Proteus mirabilis Glutamine--tRNA ligase (glnS)

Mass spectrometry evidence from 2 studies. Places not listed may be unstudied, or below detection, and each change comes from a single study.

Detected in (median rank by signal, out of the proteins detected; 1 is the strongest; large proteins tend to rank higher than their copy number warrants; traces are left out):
- cultured cells  #160 of 1700 (1 study)
- biofilm (Proteus mirabilis with Escherichia coli)  #700 of 5300 (1 study)
- biofilm (Proteus mirabilis with Enterococcus faecalis)  #700 of 5000 (1 study)
- biofilm (Proteus mirabilis with Escherichia coli with Enterococcus faecalis)  #760 of 5700 (1 study)